## TG O-16:0_18:1_20:1

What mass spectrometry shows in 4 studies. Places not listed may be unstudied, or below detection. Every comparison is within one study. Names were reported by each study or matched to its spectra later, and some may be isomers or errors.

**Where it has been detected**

  right ventricle (Ovis aries) | 2 studies
  HEK293 cells (Homo sapiens) | 1 study
  mPDAC1 cells (Mus musculus) | 1 study
  pancreatic cancer cells (Mus musculus) | 1 study

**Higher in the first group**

  arginine supplementation (1.149 mM) vs none, in TIFM with lipid-replete serum — KrasG12D; Trp53-null mouse pancreatic ductal adenocarcinoma cells (mPDAC1) cultured in TIFM supplemented with 1.149 mM arginine vs KrasG12D; Trp53-null mouse pancreatic ductal adenocarcinoma cells (mPDAC1) cultured in TIFM — 1.7x (n=3)

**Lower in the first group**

  lipid-depleted vs lipid-replete serum, in TIFM — KrasG12D; Trp53-null mouse pancreatic ductal adenocarcinoma cells (mPDAC1) cultured in TIFM — 4.7x (n=3)